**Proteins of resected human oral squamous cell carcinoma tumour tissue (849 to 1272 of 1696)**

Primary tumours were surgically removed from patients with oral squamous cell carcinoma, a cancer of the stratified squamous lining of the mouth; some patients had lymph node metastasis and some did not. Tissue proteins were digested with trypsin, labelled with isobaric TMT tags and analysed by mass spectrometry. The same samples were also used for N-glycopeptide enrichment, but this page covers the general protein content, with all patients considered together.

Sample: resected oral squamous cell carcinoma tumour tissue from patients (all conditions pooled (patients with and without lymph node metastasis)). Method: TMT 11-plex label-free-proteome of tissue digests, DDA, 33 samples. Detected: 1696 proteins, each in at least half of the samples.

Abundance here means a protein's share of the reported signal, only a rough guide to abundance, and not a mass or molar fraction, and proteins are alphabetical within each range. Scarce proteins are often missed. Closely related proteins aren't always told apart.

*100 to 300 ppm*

| gene | accession | name |
| --- | --- | --- |
| ABCF1 | Q8NE71 | ATP-binding cassette sub-family F member 1 |
| ACAA2 | P42765 | 3-ketoacyl-CoA thiolase, mitochondrial |
| ACIN1 | Q9UKV3 | Apoptotic chromatin condensation inducer in the nucleus |
| ACOT13 | Q9NPJ3 | Acyl-coenzyme A thioesterase 13 |
| ACTA2/ACTC1/ACTG2 | P62736 | Actin, aortic smooth muscle |
| ADH7 | P40394 | All-trans-retinol dehydrogenase [NAD(+)] ADH7 |
| ADRM1 | Q16186 | Proteasomal ubiquitin receptor ADRM1 |
| ADSL | P30566 | Adenylosuccinate lyase |
| AK4 | P27144 | Adenylate kinase 4, mitochondrial |
| ALDH3A2 | P51648 | Aldehyde dehydrogenase family 3 member A2 |
| ALYREF | Q86V81 | THO complex subunit 4 |
| ANXA11 | P50995 | Annexin A11 |
| ANXA8L1 | Q5VT79 | Annexin A8-like protein 1 |
| AP2A1 | O95782 | AP-2 complex subunit alpha-1 |
| APCS | P02743 | Serum amyloid P-component |
| APOA2 | P02652 | Apolipoprotein A-II |
| APOE | P02649 | Apolipoprotein E |
| APOL1 | O14791 | Apolipoprotein L1 |
| ARHGDIB | P52566 | Rho GDP-dissociation inhibitor 2 |
| ARPC4 | P59998 | Actin-related protein 2/3 complex subunit 4 |
| ASAH1 | Q13510 | Acid ceramidase |
| ASPN | Q9BXN1 | Asporin |
| ATP2A3 | Q93084 | Sarcoplasmic/endoplasmic reticulum calcium ATPase 3 |
| ATP5IF1 | Q9UII2 | ATPase inhibitor, mitochondrial |
| B2M | P61769 | Beta-2-microglobulin |
| BAX | Q07812 | Apoptosis regulator BAX |
| BAZ1B | Q9UIG0 | Tyrosine-protein kinase BAZ1B |
| BCAM | P50895 | Basal cell adhesion molecule |
| BCLAF1 | Q9NYF8 | Bcl-2-associated transcription factor 1 |
| BIN1 | O00499 | Myc box-dependent-interacting protein 1 |
| BZW1 | Q7L1Q6 | eIF5-mimic protein 2 |
| C19orf53/SCN10A | Q9UNZ5 | Leydig cell tumor 10 kDa protein homolog |
| C1S | P09871 | Complement C1s subcomponent |
| C5 | P01031 | Complement C5 |
| CAD | P27708 | Multifunctional protein CAD |
| CAMK2D | Q13557 | Calcium/calmodulin-dependent protein kinase type II subunit delta |
| CAPRIN1 | Q14444 | Caprin-1 |
| CARHSP1 | Q9Y2V2 | Calcium-regulated heat-stable protein 1 |
| CAT | P04040 | Catalase |
| CAVIN1 | Q6NZI2 | Caveolae-associated protein 1 |
| CCT5 | P48643 | T-complex protein 1 subunit epsilon |
| CD163 | Q86VB7 | Scavenger receptor cysteine-rich type 1 protein M130 |
| CD59 | P13987 | CD59 glycoprotein |
| CDH1 | P12830 | Cadherin-1 |
| CFB | P00751 | Complement factor B |
| CHCHD2/CHCHD2P9 | Q9Y6H1 | Coiled-coil-helix-coiled-coil-helix domain-containing protein 2 |
| CHMP1A | Q9HD42 | Charged multivesicular body protein 1a |
| CHMP4A | Q9BY43 | Charged multivesicular body protein 4a |
| CHMP4B | Q9H444 | Charged multivesicular body protein 4b |
| CHMP5 | Q9NZZ3 | Charged multivesicular body protein 5 |
| CIRBP | Q14011 | Cold-inducible RNA-binding protein |
| CMA1 | P23946 | Chymase |
| CNBP | P62633 | CCHC-type zinc finger nucleic acid binding protein |
| COL17A1 | Q9UMD9 | Collagen alpha-1(XVII) chain |
| COMP | P49747 | Cartilage oligomeric matrix protein |
| COPB1 | P53618 | Coatomer subunit beta |
| COPE | O14579 | Coatomer subunit epsilon |
| CORO1B | Q9BR76 | Coronin-1B |
| COX5A | P20674 | Cytochrome c oxidase subunit 5A, mitochondrial |
| CPSF7 | Q8N684 | Cleavage and polyadenylation specificity factor subunit 7 |
| CRNN | Q9UBG3 | Cornulin |
| CSE1L | P55060 | Exportin-2 |
| CSK | P41240 | Tyrosine-protein kinase CSK |
| CTSL/CTSL3P | P07711 | Procathepsin L |
| CUTA | O60888 | Protein CutA |
| CYB5R1 | Q9UHQ9 | NADH-cytochrome b5 reductase 1 |
| CYFIP1/CYFIP2 | Q7L576 | Cytoplasmic FMR1-interacting protein 1 |
| CYP2S1 | Q96SQ9 | Cytochrome P450 2S1 |
| CYRIB | Q9NUQ9 | CYFIP-related Rac1 interactor B |
| DBN1 | Q16643 | Drebrin |
| DCTN3 | O75935 | Dynactin subunit 3 |
| DDAH2 | O95865 | Putative hydrolase DDAH2 |
| DDB1 | Q16531 | DNA damage-binding protein 1 |
| DDX3X/DDX3Y | O00571 | ATP-dependent RNA helicase DDX3X |
| DDX46 | Q7L014 | Probable ATP-dependent RNA helicase DDX46 |
| DENR | O43583 | Density-regulated protein |
| DIAPH1 | O60610 | Protein diaphanous homolog 1 |
| DNAJA2 | O60884 | DnaJ homolog subfamily A member 2 |
| DNAJC13 | O75165 | DnaJ homolog subfamily C member 13 |
| DPP3 | Q9NY33 | Dipeptidyl peptidase 3 |
| DPP7 | Q9UHL4 | Dipeptidyl peptidase 2 |
| DPT | Q07507 | Dermatopontin |
| DRG1 | Q9Y295 | Developmentally-regulated GTP-binding protein 1 |
| DSG1 | Q02413 | Desmoglein-1 |
| DUT | P33316 | Deoxyuridine 5'-triphosphate nucleotidohydrolase, mitochondrial |
| DYNC1LI1 | Q9Y6G9 | Cytoplasmic dynein 1 light intermediate chain 1 |
| ECI1 | P42126 | Enoyl-CoA delta isomerase 1, mitochondrial |
| EFEMP1 | Q12805 | EGF-containing fibulin-like extracellular matrix protein 1 |
| EFHD2 | Q96C19 | EF-hand domain-containing protein D2 |
| EHD2 | Q9NZN4 | EH domain-containing protein 2 |
| EIF2AK2 | P19525 | Interferon-induced, double-stranded RNA-activated protein kinase |
| EIF3B | P55884 | Eukaryotic translation initiation factor 3 subunit B |
| EIF3F | O00303 | Eukaryotic translation initiation factor 3 subunit F |
| EIF3G | O75821 | Eukaryotic translation initiation factor 3 subunit G |
| EIF3K | Q9UBQ5 | Eukaryotic translation initiation factor 3 subunit K |
| EMD | P50402 | Emerin |
| EML4 | Q9HC35 | Echinoderm microtubule-associated protein-like 4 |
| ENO3 | P13929 | Beta-enolase |
| EPN1 | Q9Y6I3 | Epsin-1 |
| ETHE1 | O95571 | Persulfide dioxygenase ETHE1, mitochondrial |
| EVL | Q9UI08 | Ena/VASP-like protein |
| EVPL | Q92817 | Envoplakin |
| EWSR1 | Q01844 | RNA-binding protein EWS |
| F2 | P00734 | Prothrombin |
| FABP3 | P05413 | Fatty acid-binding protein, heart |
| FAH | P16930 | Fumarylacetoacetase |
| FDPS | P14324 | Farnesyl pyrophosphate synthase |
| FHL1 | Q13642 | Four and a half LIM domains protein 1 |
| FLII | Q13045 | Protein flightless-1 homolog |
| FTH1 | P02794 | Ferritin heavy chain |
| GART | P22102 | Trifunctional purine biosynthetic protein adenosine-3 |
| GBA1 | P04062 | Lysosomal acid glucosylceramidase |
| GBE1 | Q04446 | 1,4-alpha-glucan-branching enzyme |
| GCLC | P48506 | Glutamate--cysteine ligase catalytic subunit |
| GLG1 | Q92896 | Golgi apparatus protein 1 |
| GLRX | P35754 | Glutaredoxin-1 |
| GLRX3 | O76003 | Glutaredoxin-3 |
| GMPPA | Q96IJ6 | Mannose-1-phosphate guanylyltransferase regulatory subunit alpha |
| GNG12 | Q9UBI6 | Guanine nucleotide-binding protein G(I)/G(S)/G(O) subunit gamma-12 |
| GPHN | Q9NQX3 | Gephyrin |
| GPS1 | Q13098 | COP9 signalosome complex subunit 1 |
| GRHPR | Q9UBQ7 | Glyoxylate reductase/hydroxypyruvate reductase |
| GRN | P28799 | Progranulin |
| GSR | P00390 | Glutathione reductase, mitochondrial |
| GSTM3 | P21266 | Glutathione S-transferase Mu 3 |
| GTPBP4 | Q9BZE4 | GTP-binding protein 4 |
| H1-1 | Q02539 | Histone H1.1 |
| HARS1 | P12081 | Histidine--tRNA ligase, cytoplasmic |
| HK2 | P52789 | Hexokinase-2 |
| HMOX2 | P30519 | Heme oxygenase 2 |
| HNRNPDL | O14979 | Heterogeneous nuclear ribonucleoprotein D-like |
| HSD17B4 | P51659 | Peroxisomal multifunctional enzyme type 2 |
| HSDL2 | Q6YN16 | Hydroxysteroid dehydrogenase-like protein 2 |
| IARS1 | P41252 | Isoleucine--tRNA ligase, cytoplasmic |
| IARS2 | Q9NSE4 | Isoleucine--tRNA ligase, mitochondrial |
| ICAM1 | P05362 | Intercellular adhesion molecule 1 |
| IGF2BP2 | Q9Y6M1 | Insulin-like growth factor 2 mRNA-binding protein 2 |
| IGF2BP3 | O00425 | Insulin-like growth factor 2 mRNA-binding protein 3 |
| IGHV3-7/IGHV3-53/IGHV3-66/… | P01780 | Immunoglobulin heavy variable 3-7 |
| IGLV3-10/IGLV3-25/IGLV3-1 | A0A075B6K4 | Immunoglobulin lambda variable 3-10 |
| IL18 | Q14116 | Interleukin-18 |
| IST1 | P53990 | IST1 homolog |
| ITGA5 | P08648 | Integrin alpha-5 |
| ITGA6 | P23229 | Integrin alpha-6 |
| ITGAM | P11215 | Integrin alpha-M |
| ITGAV | P06756 | Integrin alpha-V |
| ITIH1 | P19827 | Inter-alpha-trypsin inhibitor heavy chain H1 |
| ITIH2 | P19823 | Inter-alpha-trypsin inhibitor heavy chain H2 |
| ITIH4 | Q14624 | Inter-alpha-trypsin inhibitor heavy chain H4 |
| KARS1 | Q15046 | Lysine--tRNA ligase |
| KCTD12 | Q96CX2 | BTB/POZ domain-containing protein KCTD12 |
| KIF5B | P33176 | Kinesin-1 heavy chain |
| KLC1 | Q07866 | Kinesin light chain 1 |
| KPNA3 | O00505 | Importin subunit alpha-4 |
| KPNA4 | O00629 | Importin subunit alpha-3 |
| KRT7 | P08729 | Keratin, type II cytoskeletal 7 |
| KRT76 | Q01546 | Keratin, type II cytoskeletal 2 oral |
| LAMB1 | P07942 | Laminin subunit beta-1 |
| LAMB2 | P55268 | Laminin subunit beta-2 |
| LARP1 | Q6PKG0 | La-related protein 1 |
| LEMD3 | Q9Y2U8 | Inner nuclear membrane protein Man1 |
| LMO7 | Q8WWI1 | LIM domain only protein 7 |
| LPP | Q93052 | Lipoma-preferred partner |
| LSM5 | Q9Y4Y9 | U6 snRNA-associated Sm-like protein LSm5 |
| LY6D | Q14210 | Lymphocyte antigen 6D |
| LYPD3 | O95274 | Ly6/PLAUR domain-containing protein 3 |
| MAGOHB | Q96A72 | Protein mago nashi homolog 2 |
| MAP1S | Q66K74 | Microtubule-associated protein 1S |
| MAPRE1 | Q15691 | Microtubule-associated protein RP/EB family member 1 |
| MARCKSL1 | P49006 | MARCKS-related protein |
| MARS1 | P56192 | Methionine--tRNA ligase, cytoplasmic |
| MBNL1/MBNL2 | Q9NR56 | Muscleblind-like protein 1 |
| ME2 | P23368 | NAD-dependent malic enzyme, mitochondrial |
| METAP1 | P53582 | Methionine aminopeptidase 1 |
| MIEN1 | Q9BRT3 | Migration and invasion enhancer 1 |
| MIF | P14174 | Macrophage migration inhibitory factor |
| MNDA | P41218 | Myeloid cell nuclear differentiation antigen |
| MRPL44 | Q9H9J2 | Large ribosomal subunit protein mL44 |
| MTPN | P58546 | Myotrophin |
| MX2 | P20592 | Interferon-induced GTP-binding protein Mx2 |
| MXRA5 | Q9NR99 | Matrix-remodeling-associated protein 5 |
| MYBBP1A | Q9BQG0 | Myb-binding protein 1A |
| MYL2 | P10916 | Myosin regulatory light chain 2, ventricular/cardiac muscle isoform |
| MYO18A | Q92614 | Unconventional myosin-XVIIIa |
| MYO1D | O94832 | Unconventional myosin-Id |
| MYOZ1 | Q9NP98 | Myozenin-1 |
| MZB1 | Q8WU39 | Marginal zone B- and B1-cell-specific protein |
| NAA10/NAA11 | P41227 | N-alpha-acetyltransferase 10 |
| NAPA | P54920 | Alpha-soluble NSF attachment protein |
| NAPRT | Q6XQN6 | Nicotinate phosphoribosyltransferase |
| NDUFV2 | P19404 | NADH dehydrogenase [ubiquinone] flavoprotein 2, mitochondrial |
| NIBAN1 | Q9BZQ8 | Protein Niban 1 |
| NOMO3/NOMO1/NOMO2 | P69849 | BOS complex subunit NOMO3 |
| NPC2 | P61916 | NPC intracellular cholesterol transporter 2 |
| NRAS/KRAS/HRAS | P01111 | GTPase NRas |
| NUCKS1 | Q9H1E3 | Nuclear ubiquitous casein and cyclin-dependent kinase substrate 1 |
| NUDT21 | O43809 | Cleavage and polyadenylation specificity factor subunit 5 |
| NUDT5 | Q9UKK9 | ADP-sugar pyrophosphatase |
| NUP37 | Q8NFH4 | Nucleoporin Nup37 |
| OGFR | Q9NZT2 | Opioid growth factor receptor |
| OLA1 | Q9NTK5 | Obg-like ATPase 1 |
| PACSIN3 | Q9UKS6 | Protein kinase C and casein kinase substrate in neurons protein 3 |
| PAK1 | Q13153 | Serine/threonine-protein kinase PAK 1 |
| PAK2 | Q13177 | Serine/threonine-protein kinase PAK 2 |
| PAPOLA | P51003 | Poly(A) polymerase alpha |
| PCK2 | Q16822 | Phosphoenolpyruvate carboxykinase [GTP], mitochondrial |
| PCMT1 | P22061 | Protein-L-isoaspartate(D-aspartate) O-methyltransferase |
| PCNA | P12004 | Proliferating cell nuclear antigen |
| PCOLCE | Q15113 | Procollagen C-endopeptidase enhancer 1 |
| PDAP1 | Q13442 | 28 kDa heat- and acid-stable phosphoprotein |
| PDCD5 | O14737 | Programmed cell death protein 5 |
| PDE4DIP | Q5VU43 | Myomegalin |
| PDLIM3 | Q53GG5 | PDZ and LIM domain protein 3 |
| PDLIM7 | Q9NR12 | PDZ and LIM domain protein 7 |
| PEPD | P12955 | Xaa-Pro dipeptidase |
| PFN2 | P35080 | Profilin-2 |
| PGAM5 | Q96HS1 | Serine/threonine-protein phosphatase PGAM5, mitochondrial |
| PGRMC2 | O15173 | Membrane-associated progesterone receptor component 2 |
| PHGDH | O43175 | D-3-phosphoglycerate dehydrogenase |
| PIP4K2C | Q8TBX8 | Phosphatidylinositol 5-phosphate 4-kinase type-2 gamma |
| PNP | P00491 | Purine nucleoside phosphorylase |
| PPME1 | Q9Y570 | Protein phosphatase methylesterase 1 |
| PPP1CA | P62136 | Serine/threonine-protein phosphatase PP1-alpha catalytic subunit |
| PRDX3 | P30048 | Thioredoxin-dependent peroxide reductase, mitochondrial |
| PREP | P48147 | Prolyl endopeptidase |
| PRKAR2A | P13861 | cAMP-dependent protein kinase type II-alpha regulatory subunit |
| PRMT5 | O14744 | Protein arginine N-methyltransferase 5 |
| PRPF19 | Q9UMS4 | Pre-mRNA-processing factor 19 |
| PRPF8 | Q6P2Q9 | Pre-mRNA-processing-splicing factor 8 |
| PSMB6 | P28072 | Proteasome subunit beta type-6 |
| PSMB7 | Q99436 | Proteasome subunit beta type-7 |
| PSMB8 | P28062 | Proteasome subunit beta type-8 |
| PSMB9 | P28065 | Proteasome subunit beta type-9 |
| PSMC2 | P35998 | 26S proteasome regulatory subunit 7 |
| PSMD1 | Q99460 | 26S proteasome non-ATPase regulatory subunit 1 |
| PSMD3 | O43242 | 26S proteasome non-ATPase regulatory subunit 3 |
| PSMD9 | O00233 | 26S proteasome non-ATPase regulatory subunit 9 |
| PSME3 | P61289 | Proteasome activator complex subunit 3 |
| PTGFRN | Q9P2B2 | Prostaglandin F2 receptor negative regulator |
| PTPN6 | P29350 | Tyrosine-protein phosphatase non-receptor type 6 |
| PURB | Q96QR8 | Transcriptional regulator protein Pur-beta |
| PYCARD | Q9ULZ3 | Apoptosis-associated speck-like protein containing a CARD |
| PYGM | P11217 | Glycogen phosphorylase, muscle form |
| RAB18 | Q9NP72 | Ras-related protein Rab-18 |
| RANBP2 | P49792 | E3 SUMO-protein ligase RanBP2 |
| RBBP4 | Q09028 | Histone-binding protein RBBP4 |
| RBM39 | Q14498 | RNA-binding protein 39 |
| RBMS1/RBMS2 | P29558 | RNA-binding motif, single-stranded-interacting protein 1 |
| RNASE3 | P12724 | Eosinophil cationic protein |
| RNF213 | Q63HN8 | E3 ubiquitin-protein ligase RNF213 |
| RO60 | P10155 | RNA-binding protein RO60 |
| RPA1 | P27694 | Replication protein A 70 kDa DNA-binding subunit |
| RPL15 | P61313 | Large ribosomal subunit protein eL15 |
| RPL31 | P62899 | Large ribosomal subunit protein eL31 |
| RPL32 | P62910 | Large ribosomal subunit protein eL32 |
| RPL36A | P83881 | Large ribosomal subunit protein eL42 |
| RPL37A | P61513 | Large ribosomal subunit protein eL43 |
| RPN2 | P04844 | Dolichyl-diphosphooligosaccharide--protein glycosyltransferase subunit 2 |
| RPS23 | P62266 | Small ribosomal subunit protein uS12 |
| RPS24 | P62847 | Small ribosomal subunit protein eS24 |
| RPS26/RPS26P11 | P62854 | Small ribosomal subunit protein eS26 |
| RSL1D1 | O76021 | Ribosomal L1 domain-containing protein 1 |
| RUVBL1 | Q9Y265 | RuvB-like 1 |
| SARS1 | P49591 | Serine--tRNA ligase, cytoplasmic |
| SART1 | O43290 | U4/U6.U5 tri-snRNP-associated protein 1 |
| SCFD1 | Q8WVM8 | Sec1 family domain-containing protein 1 |
| SCPEP1 | Q9HB40 | Retinoid-inducible serine carboxypeptidase |
| SEC61A1 | P61619 | Protein transport protein Sec61 subunit alpha isoform 1 |
| SEC61B | P60468 | Protein transport protein Sec61 subunit beta |
| SEPTIN11 | Q9NVA2 | Septin-11 |
| SEPTIN7 | Q16181 | Septin-7 |
| SERPINB6 | P35237 | Serpin B6 |
| SERPING1 | P05155 | Plasma protease C1 inhibitor |
| SF3A2 | Q15428 | Splicing factor 3A subunit 2 |
| SF3B3 | Q15393 | Splicing factor 3B subunit 3 |
| SGTA | O43765 | Small glutamine-rich tetratricopeptide repeat-containing protein alpha |
| SH3BGRL | O75368 | Adapter SH3BGRL |
| SH3GL1 | Q99961 | Endophilin-A2 |
| SLK | Q9H2G2 | STE20-like serine/threonine-protein kinase |
| SMC1A | Q14683 | Structural maintenance of chromosomes protein 1A |
| SNRPD3 | P62318 | Small nuclear ribonucleoprotein Sm D3 |
| SNX12 | Q9UMY4 | Sorting nexin-12 |
| SNX3 | O60493 | Sorting nexin-3 |
| SOD1 | P00441 | Superoxide dismutase [Cu-Zn] |
| SPRR2A | P35326 | Small proline-rich protein 2A |
| SPTBN2 | O15020 | Spectrin beta chain, non-erythrocytic 2 |
| SQSTM1 | Q13501 | Sequestosome-1 |
| SRP68 | Q9UHB9 | Signal recognition particle subunit SRP68 |
| SRPRB | Q9Y5M8 | Signal recognition particle receptor subunit beta |
| SSBP1 | Q04837 | Single-stranded DNA-binding protein, mitochondrial |
| STOML2 | Q9UJZ1 | Stomatin-like protein 2, mitochondrial |
| STX7 | O15400 | Syntaxin-7 |
| STXBP2 | Q15833 | Syntaxin-binding protein 2 |
| SUCLG2 | Q96I99 | Succinate--CoA ligase [GDP-forming] subunit beta, mitochondrial |
| SYNE2 | Q8WXH0 | Nesprin-2 |
| SYNPO2 | Q9UMS6 | Synaptopodin-2 |
| TAX1BP3 | O14907 | Tax1-binding protein 3 |
| TGM1 | P22735 | Protein-glutamine gamma-glutamyltransferase K |
| TGM2 | P21980 | Protein-glutamine gamma-glutamyltransferase 2 |
| THBS1 | P07996 | Thrombospondin-1 |
| THRAP3 | Q9Y2W1 | Thyroid hormone receptor-associated protein 3 |
| TIMM13 | Q9Y5L4 | Mitochondrial import inner membrane translocase subunit Tim13 |
| TKFC | Q3LXA3 | Triokinase/FMN cyclase |
| TMED2 | Q15363 | Transmembrane emp24 domain-containing protein 2 |
| TNKS1BP1 | Q9C0C2 | 182 kDa tankyrase-1-binding protein |
| TNNI2 | P48788 | Troponin I, fast skeletal muscle |
| TNS1 | Q9HBL0 | Tensin-1 |
| TOMM40 | O96008 | Mitochondrial import receptor subunit TOM40 homolog |
| TPM1 | P09493 | Tropomyosin alpha-1 chain |
| TRAPPC3 | O43617 | Trafficking protein particle complex subunit 3 |
| TRMT112 | Q9UI30 | Multifunctional methyltransferase subunit TRM112-like protein |
| TSNAX | Q99598 | Translin-associated protein X |
| TTLL12 | Q14166 | Tubulin--tyrosine ligase-like protein 12 |
| TUBB6 | Q9BUF5 | Tubulin beta-6 chain |
| TXNRD1 | Q16881 | Thioredoxin reductase 1, cytoplasmic |
| U2AF2 | P26368 | Splicing factor U2AF 65 kDa subunit |
| UBAP2L | Q14157 | Ubiquitin-associated protein 2-like |
| UBE2K | P61086 | Ubiquitin-conjugating enzyme E2 K |
| UBE2L3 | P68036 | Ubiquitin-conjugating enzyme E2 L3 |
| UBE2V1 | Q13404 | Ubiquitin-conjugating enzyme E2 variant 1 |
| UBE2V2 | Q15819 | Ubiquitin-conjugating enzyme E2 variant 2 |
| UGDH | O60701 | UDP-glucose 6-dehydrogenase |
| UTRN | P46939 | Utrophin |
| VASP | P50552 | Vasodilator-stimulated phosphoprotein |
| VCAN | P13611 | Versican core protein |
| VPS29 | Q9UBQ0 | Vacuolar protein sorting-associated protein 29 |
| VTA1 | Q9NP79 | Vacuolar protein sorting-associated protein VTA1 homolog |
| WASF2 | Q9Y6W5 | Actin-binding protein WASF2 |
| YAP1 | P46937 | Transcriptional coactivator YAP1 |

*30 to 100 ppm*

| gene | protein id | protein name |
| --- | --- | --- |
| ACADM | P11310 | Medium-chain specific acyl-CoA dehydrogenase, mitochondrial |
| ADH5 | P11766 | Alcohol dehydrogenase class-3 |
| AIMP1 | Q12904 | Aminoacyl tRNA synthase complex-interacting multifunctional protein 1 |
| AP3B1 | O00203 | AP-3 complex subunit beta-1 |
| ARL6IP5 | O75915 | PRA1 family protein 3 |
| ARPC1A | Q92747 | Actin-related protein 2/3 complex subunit 1A |
| ATP5ME | P56385 | ATP synthase F(0) complex subunit e, mitochondrial |
| ATP5MG | O75964 | ATP synthase F(0) complex subunit g, mitochondrial |
| BAG3 | O95817 | BAG family molecular chaperone regulator 3 |
| BZW2 | Q9Y6E2 | eIF5-mimic protein 1 |
| C8G | P07360 | Complement component C8 gamma chain |
| C9 | P02748 | Complement component C9 |
| CACYBP | Q9HB71 | Calcyclin-binding protein |
| CBR3 | O75828 | Carbonyl reductase [NADPH] 3 |
| CD74 | P04233 | HLA class II histocompatibility antigen gamma chain |
| CDC42EP1 | Q00587 | Cdc42 effector protein 1 |
| CLTB | P09497 | Clathrin light chain B |
| COLGALT1 | Q8NBJ5 | Procollagen galactosyltransferase 1 |
| COPA | P53621 | Coatomer subunit alpha |
| CPT1A | P50416 | Carnitine O-palmitoyltransferase 1, liver isoform |
| CRABP2 | P29373 | Cellular retinoic acid-binding protein 2 |
| CRKL | P46109 | Crk-like protein |
| DCXR | Q7Z4W1 | L-xylulose reductase |
| DDX19A | Q9NUU7 | ATP-dependent RNA helicase DDX19A |
| DDX21 | Q9NR30 | Nucleolar RNA helicase 2 |
| DNAJA1 | P31689 | DnaJ homolog subfamily A member 1 |
| DNM2 | P50570 | Dynamin-2 |
| DOCK2 | Q92608 | Dedicator of cytokinesis protein 2 |
| EGFR | P00533 | Epidermal growth factor receptor |
| EIF3J | O75822 | Eukaryotic translation initiation factor 3 subunit J |
| EIF5B | O60841 | Eukaryotic translation initiation factor 5B |
| ELAVL1 | Q15717 | ELAV-like protein 1 |
| FDXR | P22570 | NADPH:adrenodoxin oxidoreductase, mitochondrial |
| FUS | P35637 | RNA-binding protein FUS |
| G6PD | P11413 | Glucose-6-phosphate 1-dehydrogenase |
| IFI30 | P13284 | Gamma-interferon-inducible lysosomal thiol reductase |
| IPO9 | Q96P70 | Importin-9 |
| LMCD1 | Q9NZU5 | LIM and cysteine-rich domains protein 1 |
| LTBP2 | Q14767 | Latent-transforming growth factor beta-binding protein 2 |
| MCM2 | P49736 | DNA replication licensing factor MCM2 |
| MCM3 | P25205 | DNA replication licensing factor MCM3 |
| MOGS | Q13724 | Mannosyl-oligosaccharide glucosidase |
| MRPL12 | P52815 | Large ribosomal subunit protein bL12m |
| MRPL21 | Q7Z2W9 | Large ribosomal subunit protein bL21m |
| MYH14 | Q7Z406 | Myosin-14 |
| MYO1F | O00160 | Unconventional myosin-If |
| NDUFS1 | P28331 | NADH-ubiquinone oxidoreductase 75 kDa subunit, mitochondrial |
| NUP214 | P35658 | Nuclear pore complex protein Nup214 |
| OPA1 | O60313 | Dynamin-like GTPase OPA1, mitochondrial |
| PAPSS1 | O43252 | Bifunctional 3'-phosphoadenosine 5'-phosphosulfate synthase 1 |
| PDCD4 | Q53EL6 | Programmed cell death protein 4 |
| PELP1 | Q8IZL8 | Proline-, glutamic acid- and leucine-rich protein 1 |
| PEX11B | O96011 | Peroxisomal membrane protein 11B |
| PFDN1 | O60925 | Prefoldin subunit 1 |
| POLDIP3 | Q9BY77 | Polymerase delta-interacting protein 3 |
| POR | P16435 | NADPH--cytochrome P450 reductase |
| PPA1 | Q15181 | Inorganic pyrophosphatase |
| PPM1G | O15355 | Protein phosphatase 1G |
| PPP1R12A | O14974 | Protein phosphatase 1 regulatory subunit 12A |
| PPP6R2 | O75170 | Serine/threonine-protein phosphatase 6 regulatory subunit 2 |
| PRPF31 | Q8WWY3 | U4/U6 small nuclear ribonucleoprotein Prp31 |
| PRRC1 | Q96M27 | Protein PRRC1 |
| PRXL2A | Q9BRX8 | Peroxiredoxin-like 2A |
| PSMA7 | O14818 | Proteasome subunit alpha type-7 |
| PSMD12 | O00232 | 26S proteasome non-ATPase regulatory subunit 12 |
| PSMD4 | P55036 | 26S proteasome non-ATPase regulatory subunit 4 |
| PSMD5 | Q16401 | 26S proteasome non-ATPase regulatory subunit 5 |
| PXN | P49023 | Paxillin |
| RAB10 | P61026 | Ras-related protein Rab-10 |
| RBX1 | P62877 | E3 ubiquitin-protein ligase RBX1 |
| RCN3 | Q96D15 | Reticulocalbin-3 |
| S100A10 | P60903 | Protein S100-A10 |
| S100A13 | Q99584 | Protein S100-A13 |
| SBDS | Q9Y3A5 | Ribosome maturation protein SBDS |
| SEC24A | O95486 | Protein transport protein Sec24A |
| SLC1A5 | Q15758 | Neutral amino acid transporter B(0) |
| SLC25A3 | Q00325 | Solute carrier family 25 member 3 |
| SNRPE | P62304 | Small nuclear ribonucleoprotein E |
| SNX1 | Q13596 | Sorting nexin-1 |
| SNX6 | Q9UNH7 | Sorting nexin-6 |
| SRSF7 | Q16629 | Serine/arginine-rich splicing factor 7 |
| STX12 | Q86Y82 | Syntaxin-12 |
| SYNGR2 | O43760 | Synaptogyrin-2 |
| TGM3 | Q08188 | Protein-glutamine gamma-glutamyltransferase E |
| TIA1 | P31483 | Cytotoxic granule associated RNA binding protein TIA1 |
| TJP2 | Q9UDY2 | Tight junction protein 2 |
| TNPO1 | Q92973 | Transportin-1 |
| TOP1 | P11387 | DNA topoisomerase 1 |
| TOR1AIP1 | Q5JTV8 | Torsin-1A-interacting protein 1 |
| TRIM72 | Q6ZMU5 | Tripartite motif-containing protein 72 |
| TTR | P02766 | Transthyretin |
| UBA6 | A0AVT1 | Ubiquitin-like modifier-activating enzyme 6 |
| UBA7 | P41226 | Ubiquitin-like modifier-activating enzyme 7 |
| VAPA | Q9P0L0 | Vesicle-associated membrane protein-associated protein A |
| YARS1 | P54577 | Tyrosine--tRNA ligase, cytoplasmic |